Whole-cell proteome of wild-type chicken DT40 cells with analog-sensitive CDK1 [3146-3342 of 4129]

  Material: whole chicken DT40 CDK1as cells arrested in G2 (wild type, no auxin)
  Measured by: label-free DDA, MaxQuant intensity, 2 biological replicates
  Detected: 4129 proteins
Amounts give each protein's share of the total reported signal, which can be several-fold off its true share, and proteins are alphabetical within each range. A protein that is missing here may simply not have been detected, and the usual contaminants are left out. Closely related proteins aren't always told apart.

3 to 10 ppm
General transcription factor IIH subunit 4 (A0A8V0X772); SRCR domain-containing protein (A0A8V0XCP8); B30.2/SPRY domain-containing protein (A0A8V0XPN7); Sterile alpha motif domain containing 4B (A0A8V0Y090); Synaptojanin 2 binding protein (A0A8V0ZCF9); DOCKER domain-containing protein (A0A8V0ZWD6); Protein Abitram (ABITRAM); Active breakpoint cluster region-related protein (ABR); Actin-related protein 8 (ACTR8); Adducin 3 (gamma) (ADD3); A-kinase anchoring protein 13 (AKAP13); Alpha-1,3/1,6-mannosyltransferase ALG2 (ALG2); ADP ribosylation factor GTPase activating protein 1 (ARFGAP1); ADP-ribosylation factor-related protein 1 (ARFRP1); ADP ribosylation factor like GTPase 6 interacting protein 1 (ARL6IP1); ADP-ribosylation factor-like protein 8B (ARL8B); Acid ceramidase (ASAH1); Asteroid homolog 1 (ASTE1); ATPase family, AAA domain containing 5 (ATAD5); ATPase H+ transporting V1 subunit E1 (ATP6V1E1); V-type proton ATPase subunit H (ATP6V1H); Lipid droplet-regulating VLDL assembly factor AUP1 (AUP1); 2-oxoisovalerate dehydrogenase subunit alpha (BCKDHA); B-cell CLL/lymphoma 7 protein family member A (BCL7A).
BCL2 associated transcription factor 1 (BCLAF1); Mitochondrial chaperone BCS1 (BCS1L); Mitochondrial nucleoid factor 1 (C26H6ORF125); calcium/calmodulin-dependent protein kinase (CAMK2G); Carnosine N-methyltransferase (CARNMT1); Coiled-coil domain containing 59 (CCDC59); Coiled-coil domain containing 6 (CCDC6); CD1b molecule (CD1B); CD72 molecule like 1 (CD72L1); Cyclin-dependent kinase 7 (CDK7); Centrosomal protein 131 (CEP131); Centrosomal protein 55 (CEP55); Ceramide synthase 5 (CERS5); Fucosyltransferase (CFTII); Charged multivesicular body protein 2a (CHMP2A); Protein Churchill (CHURC1); Nuclear envelope phosphatase-regulatory subunit 1 (CNEP1R1); poly(A)-specific ribonuclease (CNOT6L); Canopy FGF signaling regulator 3 (CNPY3); COMM domain containing 9 (COMMD9); 2-methoxy-6-polyprenyl-1,4-benzoquinol methylase, mitochondrial (COQ5); Coactosin like F-actin binding protein 1 (COTL1); Cytochrome c oxidase assembly protein COX20, mitochondrial (COX20); Copine 1 (CPNE1).
Cleavage and polyadenylation specific factor 1 (CPSF1); Cleavage and polyadenylation specific factor 7 (CPSF7); cAMP response element-binding protein (CREB1); Adapter molecule crk (CRK); Ketimine reductase mu-crystallin (CRYM); Cullin 4A (CUL4A); Aspartyl-tRNA synthetase 2, mitochondrial (DARS2); 5-(N(7)-methylguanosine 5-triphospho)-[mRNA] hydrolase (DCP1A); RNA helicase (DDX28); DEP domain containing MTOR-interacting protein (DEPTOR); Derlin (DERL3); DNA fragmentation factor subunit alpha (DFFA); Dehydrogenase/reductase SDR family member 7B (DHRS7B); rRNA adenine N(6)-methyltransferase (DIMT1); DnaJ heat shock protein family (Hsp40) member B12 (DNAJB12); DnaJ homolog subfamily B member 6 (DNAJB6); protein-tyrosine-phosphatase (DUSP12); Dual specificity phosphatase 22 (DUSP22); E2F transcription factor 4 (E2F4); Nondiscriminating glutamyl-tRNA synthetase EARS2, mitochondrial (EARS2); Enoyl-CoA hydratase, mitochondrial (ECHS1); Ecto-NOX disulfide-thiol exchanger 2 (ENOX2); Extended synaptotagmin 2 (ESYT2); Eyes absent homolog (EYA3).
FRY like transcription coactivator (FRYL); FUN14 domain-containing protein 2 (FUNDC2); GA binding protein transcription factor beta subunit 1 (GABPB1); Cyclin G associated kinase (GAK); Galactokinase 2 (GALK2); Guanine nucleotide-binding protein G(i) subunit alpha-3 (Galphai3); YEATS domain-containing protein 4 (GAS41); Glycosyltransferase 8 domain-containing protein 1 (GLT8D1); Ral transcription factor IIH subunit 1 (GTF2H1); HEAT repeat-containing protein 6 (HEATR6); Uncharacterized protein (HIGD2A); heme oxygenase (biliverdin-producing) (HMOX2); Hermansky-Pudlak syndrome 5 protein homolog (HPS5); Histidine-rich glycoprotein (HRG); Protein ILRUN (ILRUN); inositol-phosphate phosphatase (IMPAD1); Intersectin 2 (ITSN2); Lysine-specific demethylase 5B (KDM5B); 3-dehydrosphinganine reductase (KDSR); KIAA0040 (KIAA0040); Ragulator complex protein LAMTOR5 (LAMTOR5); Leucyl and cystinyl aminopeptidase (LNPEP); protein-tyrosine-phosphatase (LOC100858919); Peroxisomal biogenesis factor 19 (LOC107049500).
medium-chain acyl-CoA dehydrogenase (LOC121108947); Aldo-keto reductase family 1 member B1 (LOC418170); non-specific serine/threonine protein kinase (LRRK2); Leucine rich repeat and sterile alpha motif containing 1 (LRSAM1); palmitoyl-protein hydrolase (LYPLAL1); MAP7 domain containing 1 (MAP7D1); Microtubule-associated protein RP/EB family member 2 (MAPRE2); Mediator complex subunit 27 (MED27); Mediator of RNA polymerase II transcription subunit 8 (MED8); tRNA N(3)-cytidine methyltransferase METTL2 (METTL2); mRNA m(6)A methyltransferase (METTL3); MORC family CW-type zinc finger 4 (MORC4); Large ribosomal subunit protein uL30m (MRPL30); Small ribosomal subunit protein uS10m (MRPS10); Mitochondrial transcription termination factor 4 (MTERF4); Mitochondrial fission regulator 1 (MTFR1); RCR-type E3 ubiquitin transferase (MYCBP2); ATP-dependent (S)-NAD(P)H-hydrate dehydratase (NAXD); NADH:ubiquinone oxidoreductase complex assembly factor 6 (NDUFAF6); Nebulin (NEB); NEDD1 gamma-tubulin ring complex targeting factor (NEDD1); Nuclear envelope integral membrane protein 1 (NEMP1); Non-homologous end joining factor 1 (NHEJ1); Ribosome biogenesis protein NSA2 homolog (NSA2).
Nuclear FMR1 interacting protein 2 (NUFIP2); Nucleoporin NUP42 (NUP42); Oxysterol-binding protein (OSBPL11); Phosphofurin acidic cluster sorting protein 1 (PACSL); Poly [ADP-ribose] polymerase (PARP4); PBX homeobox interacting protein 1 (PBXIP1); Prenylcysteine oxidase 1 like (PCYOX1L); Pyruvate dehydrogenase phosphatase regulatory subunit (PDPR); Prenyl (decaprenyl) diphosphate synthase, subunit 1 (PDSS1); Phosphatidylinositol 4-kinase type 2 (PI4K2A); Phosphatidylinositol 5-phosphate 4-kinase type-2 gamma (PIP4K2C); Plasminogen (PLG); Procollagen-lysine,2-oxoglutarate 5-dioxygenase 1 (PLOD1); Patatin like phospholipase domain containing 7 (PNPLA7); DNA polymerase lambda (POLL); DNA-directed RNA polymerase III subunit RPC6 (POLR3F); 5-AMP-activated protein kinase subunit beta-1 (PRKAB1); DNA-dependent protein kinase catalytic subunit (PRKDC); Prosaposin (PSAP); Phosphatidylinositol 3,4,5-trisphosphate 3-phosphatase and dual-specificity protein phosphatase PTEN (PTEN); Paxillin (PXN); Glutamyl-tRNA(Gln) amidotransferase subunit A, mitochondrial (QRSL1); Rab3 GTPase-activating protein catalytic subunit (RAB3GAP1); Ras-related protein Rab-8A (RAB8A).
Rab GTPase-activating protein 1-like (RABGAP1L); Rab-like protein 3 (RABL3); RAF proto-oncogene serine/threonine-protein kinase (RAF1); RNA binding motif protein 15 (RBM15); RNA binding motif protein 33 (RBM33); Ring finger and CHY zinc finger domain containing 1 (RCHY1); RCSD domain containing 1 (RCSD1); Ribonuclease H1 (RNASEH1); mRNA-capping enzyme (RNGTT); Ras-related GTP-binding protein (RRAGA); Rotatin (RTTN); SUMO specific peptidase 1 (SENP1); NAD-dependent protein deacylase sirtuin-5, mitochondrial (SIRT5); SIVA1 apoptosis inducing factor (SIVA1); Spindle and kinetochore-associated protein 2 (SKA2P1); Solute carrier family 12 member 4 (SLC12A4); Zinc transporter 7 (SLC30A7); Solute carrier family 35 member F6 (SLC35F6); Large neutral amino acids transporter small subunit 4 (SLC43A2); Solute carrier family 4 member 1 adaptor protein (SLC4A1AP); N-lysine methyltransferase SMYD2 (SMYD2); Synaptosomal-associated protein 29 (SNAP29); Smad nuclear interacting protein 1 (SNIP1); vesicle-fusing ATPase (SPATA5).
Syntaxin-18 (STX18); TATA-box binding protein associated factor 10 (TAF10); Phosphatidate cytidylyltransferase, mitochondrial (TAMM41); threonine--tRNA ligase (TARS2); TBC1 domain family member 4 (TBC1D4); TIR domain-containing adapter molecule 1 (TICAM1); Transmembrane protein 115 (TMEM115); Transmembrane protein 70, mitochondrial (TMEM70); Thymosin beta 15B (TMSB15B); Translocase of outer mitochondrial membrane 6 (TOMM6); Torsin (TOR2A); RING-type E3 ubiquitin transferase (TRIM3); Tripartite motif-containing protein 59 (TRIM59); tRNA (uracil(54)-C(5))-methyltransferase (TRMT2A); Tetraspanin (TSPAN3); Tetratricopeptide repeat domain 7B (TTC7B); Taxilin gamma (TXLNG); Ubiquitin associated protein 2 like 2 (UBAP2L2); Ubiquitin associated and SH3 domain containing B (UBASH3B); Ubiquitin conjugating enzyme E2 R2 (UBE2R2); URI1 prefoldin like chaperone (URI1); Ubiquitin specific peptidase 36 (USP36); WBP2 N-terminal like (WBP2NL); C2H2-type domain-containing protein (WIZ).
YKT6 v-SNARE homolog (S. cerevisiae) (YKT6); Zinc finger CCCH-type containing 8 (ZC3H8); Zinc finger CCCH-type with G patch domain-containing protein (ZGPAT); RING-type E3 ubiquitin transferase (ZNRF2); Protein zwilch (ZWILCH).